# SNL1, Snl1p, Candida albicans

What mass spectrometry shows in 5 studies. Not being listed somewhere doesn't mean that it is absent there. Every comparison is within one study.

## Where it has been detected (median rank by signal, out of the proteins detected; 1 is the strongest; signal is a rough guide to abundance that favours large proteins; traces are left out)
  cultured cells | no. 870 of 3600 (3 studies, 560 to 1200)
  bone marrow-derived macrophages (Mus musculus with Candida albicans) | no. 2600 of 9300 (1 study)

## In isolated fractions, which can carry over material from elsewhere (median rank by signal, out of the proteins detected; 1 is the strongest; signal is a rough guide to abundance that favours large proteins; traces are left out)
  cultured cells, mitochondria | no. 260 of 2000 (1 study)